## VIT_12s0134g00510 (Cytochrome b6-f complex iron-sulfur subunit) in Vitis vinifera

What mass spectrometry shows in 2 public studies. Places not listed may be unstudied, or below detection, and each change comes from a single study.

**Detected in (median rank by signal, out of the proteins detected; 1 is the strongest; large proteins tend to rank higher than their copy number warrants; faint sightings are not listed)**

leaf petiole	no. 2500 of 3900 (1 study)
leaf petiole (Vitis vinifera with Grapevine red blotch virus)	no. 2700 of 4000 (1 study)

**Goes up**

berry mesocarp of Niagara Rosada grapevine | veraison vs pre-veraison | 1.7× (n=3)
berry mesocarp of Niagara Rosada grapevine | post-veraison vs pre-veraison | 1.9× (n=3)